Pvr (Poliovirus receptor), Mus musculus

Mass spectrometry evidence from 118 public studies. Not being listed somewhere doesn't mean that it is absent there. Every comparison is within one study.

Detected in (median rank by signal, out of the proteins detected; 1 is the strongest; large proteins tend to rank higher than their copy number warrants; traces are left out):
- hepatoma cells	no. 1300 of 8600 (1 study)
- podocytes	no. 1300 of 7400 (1 study)
- gonadal white adipocytes	no. 1300 of 7600 (1 study)
- MIN6 cells	no. 1500 of 8300 (1 study)
- Hepa 1-6 cells	no. 1100 of 4500 (1 study)
- gonadal white adipose tissue	no. 590 of 1000 (1 study)
- nucleus pulposus	no. 1300 of 4300 (1 study)
- lung fibroblasts	no. 1700 of 7100 (1 study)
- pancreatic cancer cells	no. 1700 of 7100 (1 study)
- spinal cord stem cell cultures	no. 1900 of 7700 (1 study)
- small intestine epithelium	no. 1700 of 4900 (1 study)
- KP-1 cells	no. 1500 of 3600 (1 study)
- cerebral microvessels	no. 1200 of 2300 (1 study)
- liver sinusoidal endothelial cells	no. 2100 of 6500 (1 study)
- skeletal muscle	no. 1800 of 5100 (2 studies, 1700 to 2000)
- KPK cells	no. 1600 of 3700 (1 study)
- NIH-3T3 cells	no. 2000 of 5400 (2 studies, 1700 to 2400)
- cardiomyocytes	no. 2100 of 5500 (1 study)
- Th17 cells	no. 2200 of 6000 (1 study)
- thoracic aorta	no. 2600 of 7900 (1 study)
- pulmonary artery smooth muscle cells	no. 1400 of 2200 (1 study)
- embryonic fibroblasts	no. 2500 of 6400 (11 studies, middle half 1800 to 3200)
- hepatocytes	no. 2600 of 7100 (2 studies, 1400 to 3800)
- left ventricle	no. 1900 of 3400 (2 studies, 800 to 2900)
- hematopoietic progenitor cells	no. 2600 of 6600 (1 study)
- testis	no. 3100 of 8900 (2 studies, 2500 to 3700)
- right ventricle	no. 2000 of 3500 (2 studies, 860 to 3100)
- LM3 cells	no. 2600 of 5800 (1 study)
- heart	no. 2500 of 5100 (6 studies, 2100 to 4200)
- N9 microglia	no. 2800 of 6300 (1 study)
- lung	no. 2900 of 7100 (6 studies, 2200 to 3800)
- cultured microglia	no. 2900 of 7000 (1 study)
- primary myoblasts	no. 2600 of 5000 (2 studies, 2000 to 3200)
- CD4+ T cells	no. 3100 of 7500 (2 studies, 2800 to 3500)
- intestine	no. 3400 of 7800 (2 studies, 3100 to 3700)
- BV-2 cells	no. 3100 of 6000 (3 studies, 1400 to 3300)
- AML12 cells	no. 2400 of 3700 (1 study)
- NCU10K cells	no. 2400 of 3600 (1 study)
- pancreas	no. 3600 of 7900 (1 study)
- bEnd.3 cells	no. 3100 of 5600 (1 study)
- lymph node T cells	no. 3500 of 7000 (1 study)
- adipose tissue	no. 3400 of 6500 (1 study)
- heart left ventricle	no. 3100 of 5100 (1 study)
- skin fibroblasts	no. 3200 of 5400 (1 study)
- thymus	no. 3900 of 8000 (1 study)
- cortical astrocytes	no. 3700 of 6500 (1 study)
- IMG microglial cells	no. 4200 of 8100 (1 study)
- hippocampus	no. 3900 of 6900 (2 studies, 3300 to 4400)
- cancer-associated fibroblasts	no. 3400 of 5500 (1 study)
- C2C12 cells	no. 3600 of 6100 (2 studies, 3100 to 4200)
- cerebral cortex	no. 3900 of 7000 (3 studies, 2900 to 4500)
- fibroblasts	no. 3800 of 6400 (2 studies, 3200 to 4400)
- kidney glomerulus	no. 4500 of 8800 (1 study)
- cytotoxic T cells	no. 4000 of 6800 (3 studies, 3600 to 4200)
- LLC cells	no. 3700 of 5500 (1 study)
- mast cells	no. 4000 of 6600 (1 study)
- CD8+ T cells	no. 4500 of 7700 (3 studies, 4300 to 5000)
- cortical neurons	no. 4300 of 6900 (1 study)
- colon	no. 4500 of 7500 (1 study)
- Th2 cells	no. 4600 of 7200 (2 studies, 4300 to 4900)
- ML-1 cells	no. 4600 of 7000 (1 study)
- brain	no. 5100 of 7900 (2 studies, 3400 to 6800)
- intestinal epithelial cells	no. 5000 of 7300 (1 study)
- kidney	no. 5800 of 8700 (2 studies, 4300 to 7300)

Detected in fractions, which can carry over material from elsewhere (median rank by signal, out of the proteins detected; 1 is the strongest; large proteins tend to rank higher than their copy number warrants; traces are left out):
- E0771 LM2 cells, plasma membrane	no. 140 of 3300 (1 study)
- M1 myeloid leukemia cells, cell surface	no. 160 of 800 (1 study)
- hepatic stellate cells, membranes	no. 340 of 3900 (1 study)
- small intestinal epithelial cells, membranes	no. 510 of 6400 (1 study)
- brain endothelial cells, extracellular vesicles	no. 680 of 4900 (1 study)
- gonadal white adipocytes, culture medium	no. 920 of 6900 (1 study)

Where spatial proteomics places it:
- plasma membrane	liver

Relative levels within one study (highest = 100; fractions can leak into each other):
- BV-2 cells 100, cultured microglia 95

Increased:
- activated vs naive [primary B cells from mouse lymph nodes]: quantified only in Activated control (n=3)
- TLR9 ligand added vs none, in wild-type B cells stimulated with anti-IgM and anti-CD40 [splenic CD23+ B cells from mice, purified and stimulated in vitro]: 2.5-fold (n=4)
- TLR9 ligand added vs none, in Rock1 knockout B cells stimulated with anti-IgM and anti-CD40 [splenic CD23+ B cells from mice, purified and stimulated in vitro]: 2.4-fold (n=4)
- 24 h starvation vs untreated [cultured Kras-driven mouse cancer cells (PMXS vector control line)]: 1.4-fold (n=3)
- CD3/CD28 stimulation for 48 h vs not stimulated, Foxk1 knockout [CD8+ T cells from wild-type mice]: 3.6-fold (n=4)
- CYLD-deficient vs wild-type, day 3 of reprogramming [mouse embryonic fibroblasts and early iPSC colonies during reprogramming with Yamanaka factors]: 1.8-fold (n=3)
- CLPP siRNA vs control, both treated with 1.5 mM IMT for 48 h [mouse embryonic fibroblasts]: 1.6-fold (n=4)
- LPS (24 h) vs untreated, in wild type cells [immortalized adult-derived mouse microglial (IMG) cells]: 2.5-fold (n=3)
- LPS (24 h) vs untreated, in Kdm5b knockout cells [immortalized adult-derived mouse microglial (IMG) cells]: 2-fold (n=3)
- CDAHFD vs regular chow [liver of mice]: 1.8-fold (n=6)
- hepatocyte Tsc1 knockout with RagA GTP vs wild type [livers of adult female mice after 24 h fasting]: 1.9-fold (n=4)
- 450 mOsm/l medium vs 350 mOsm/l control, both at 37 °C [quiescent primary lung fibroblasts from mice, grown to confluence in culture]: 1.3-fold (n=2)
- LPS (100 ng/ml, 24 h) vs untrained [macrophages differentiated in culture from mouse Hoxb8 progenitors with M-CSF]: 1.7-fold (n=4)
- low arginine vs normal arginine medium, both with GCN2iB [mouse MBEC4 brain microvascular endothelial cells]: 1.5-fold (n=3)
- day 21 vs day 7 of osteogenic differentiation [matrix vesicles isolated from extracellular matrix of MC3T3-E1 mouse osteoblast cultures]: 3.2-fold (n=3)
- cycloheximide vs control [mouse NIH/3T3 fibroblasts]: 3-fold (n=4)
- cerulein-induced acute pancreatitis vs sham [pancreas of mice]: 1.7-fold (n=6)
- ERK inhibitor (24 h) vs DMSO [primary myoblasts isolated from mouse gastrocnemius muscle and expanded in culture]: 3.5-fold (n=3)

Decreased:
- trametinib plus nintedanib (3 days) vs untreated [secreted proteins in concentrated culture supernatant of mouse 9091 pancreatic cancer cells]: 1.8-fold (n=3)
- trametinib plus nintedanib (7 days) vs untreated [secreted proteins in concentrated culture supernatant of mouse 9091 pancreatic cancer cells]: 2-fold (n=3)
- rapamycin vs no rapamycin, both with anti-IgM + anti-CD40 + IL-4 [primary B cells from mouse lymph nodes, activated in culture]: 11-fold (n=3)
- day 3 vs day 0 of reprogramming, wild-type [mouse embryonic fibroblasts and early iPSC colonies during reprogramming with Yamanaka factors]: 2.6-fold (n=3)
- day 3 vs day 0 of reprogramming, CYLD-deficient [mouse embryonic fibroblasts and early iPSC colonies during reprogramming with Yamanaka factors]: 1.5-fold (n=3)
- 72 h of epiblast-like cell induction vs untreated [mouse embryonic stem cells (E14TG2a) differentiated towards epiblast-like cells]: quantified only in 0 min (n=4)
- NOD vs B6 strain background [mouse embryonic stem cell lines cultured in 2i medium without feeders]: 1.4-fold (n=9)
- 48 h vs 0 h [mouse embryonic stem cell-derived gastruloids]: quantified only in 0 h (n=3)
- 72 h vs 0 h [mouse embryonic stem cell-derived gastruloids]: quantified only in 0 h (n=3)
- 96 h vs 0 h [mouse embryonic stem cell-derived gastruloids]: quantified only in 0 h (n=3)
- 120 h vs 0 h [mouse embryonic stem cell-derived gastruloids]: quantified only in 0 h (n=3)
- medium from Atg7 knockout adipocytes vs medium from wild type adipocytes, both on high-fat diet [medium conditioned for 24 h by gonadal white adipose tissue adipocytes from high-fat-diet-fed mice]: 3.2-fold (n=4)
- 32 °C vs 37 °C, both in 350 mOsm/l medium [quiescent primary lung fibroblasts from mice, grown to confluence in culture]: 1.8-fold (n=2)
- Ndufs4 knockout vs non-targeting control [allograft tumors of mouse melanoma cells grown in C57BL/6 mice]: 1.6-fold (n=4)

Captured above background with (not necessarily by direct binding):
- hydroxylamine-treated vs no-hydroxylamine control, untreated cells [acyl-biotin exchange pull-downs from immortalized mouse bone marrow-derived macrophages]: quantified only in untreated HA+ (n=3)

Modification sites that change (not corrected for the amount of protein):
- S381 phosphorylation (Q8K094): chronic insulin vs untreated, both insulin-stimulated [mouse 3T3-L1 adipocytes differentiated in culture]: 2.6-fold higher (n=4)
- S381 phosphorylation (Q8K094): dexamethasone vs untreated, both unstimulated [mouse 3T3-L1 adipocytes differentiated in culture]: 1.6-fold higher (n=4)
- S384 phosphorylation (Q8K094): chronic insulin vs untreated, both insulin-stimulated [mouse 3T3-L1 adipocytes differentiated in culture]: 1.9-fold higher (n=4)
- S384 phosphorylation (Q8K094): dexamethasone vs untreated, both insulin-stimulated [mouse 3T3-L1 adipocytes differentiated in culture]: 2.1-fold higher (n=4)
- S384 phosphorylation (Q8K094): dexamethasone vs untreated, both unstimulated [mouse 3T3-L1 adipocytes differentiated in culture]: 2.2-fold higher (n=4)
- S384 phosphorylation (Q8K094): high KCl (56 mM, 5 min) vs low KCl (5.6 mM, 5 min) [cultured hippocampal neurons from mouse embryos (DIV21)]: 1.7-fold higher (n=4)
- S384 phosphorylation (Q91WP1): 32 °C vs 37 °C, both in 350 mOsm/l medium [quiescent primary lung fibroblasts from mice, grown to confluence in culture]: 2.4-fold lower (n=2)
- S393 phosphorylation (Q8K094): chronic insulin vs untreated, both insulin-stimulated [mouse 3T3-L1 adipocytes differentiated in culture]: 2.9-fold higher (n=4)
- S393 phosphorylation (Q8K094): dexamethasone vs untreated, both insulin-stimulated [mouse 3T3-L1 adipocytes differentiated in culture]: 2.6-fold higher (n=4)
- S393 phosphorylation (Q91WP1): 32 °C vs 37 °C, both in 350 mOsm/l medium [quiescent primary lung fibroblasts from mice, grown to confluence in culture]: 4-fold lower (n=2)
- T407 phosphorylation (Q8K094): chronic insulin vs untreated, both insulin-stimulated [mouse 3T3-L1 adipocytes differentiated in culture]: 2-fold higher (n=4)